**lsm8, U6 snRNA-associated Sm-like protein LSm8, Danio rerio [E7EZ02]**

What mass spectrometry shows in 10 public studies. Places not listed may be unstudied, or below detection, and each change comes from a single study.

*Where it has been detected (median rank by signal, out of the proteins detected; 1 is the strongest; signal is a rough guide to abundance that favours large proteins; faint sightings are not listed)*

endothelial cells  no. 320 of 2000 (1 study)
larva  no. 1100 of 6000 (1 study)
embryo  no. 1500 of 5700 (2 studies, 1100 to 1800)
ventricle  no. 1500 of 5000 (1 study)
atrium  no. 1600 of 5300 (1 study)
PAC2 cells  no. 1700 of 6400 (1 study)
sperm  no. 1600 of 4700 (1 study)
eye  no. 1600 of 2700 (1 study)
liver  no. 2500 of 5200 (1 study)
larval trunk  no. 2600 of 5700 (1 study)

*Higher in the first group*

bbs1 knockout vs wild type, in whole eyes of adult zebrafish: 1.9-fold (n=4)